Title: At1g33780 (Electron transporter, putative (DUF179)), Arabidopsis thaliana

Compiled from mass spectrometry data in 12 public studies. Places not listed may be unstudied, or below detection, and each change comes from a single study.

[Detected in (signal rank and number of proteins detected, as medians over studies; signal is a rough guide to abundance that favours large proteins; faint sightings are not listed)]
• cultured cells	#2000 of 3500 (1 study)
• cell suspension culture	#2500 of 4800 (1 study)
• shoot	#2900 of 6100 (2 studies, 1700 to 4100)
• whole plant	#3400 of 7700 (2 studies, 2900 to 4000)
• seedling	#3600 of 6300 (3 studies, 3200 to 4000)
• root	#4100 of 7800 (2 studies, 3800 to 4400)

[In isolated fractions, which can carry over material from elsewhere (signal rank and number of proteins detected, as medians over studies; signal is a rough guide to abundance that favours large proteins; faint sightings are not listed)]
• cell suspension culture, soluble fraction	#1700 of 6000 (1 study)

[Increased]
• whole seedlings of Arabidopsis thaliana Col-0 grown 3 days in the dark | 72 h white light vs 0 h (etiolated) | 2.4x (n=3)

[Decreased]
• Arabidopsis thaliana suspension cell cultures | phosphate vs phosphate-starved | 2.7x (n=4)
• Arabidopsis thaliana suspension cell cultures | phosphite vs phosphate-starved | 1.7x (n=4)
• Arabidopsis thaliana Col-0 plants | carbon starvation vs control with carbon | 1.7x (n=4)
• Arabidopsis thaliana Col-0 plants | nitrogen starvation vs control with nitrogen | 2.1x (n=4)
• Arabidopsis thaliana plants | carbon starvation vs control with carbon, in atg5 knockout | 4.3x (n=4)
• Arabidopsis thaliana plants | nitrogen starvation vs control with nitrogen, in atg5 knockout | 1.7x (n=4); this study has 4 more such comparisons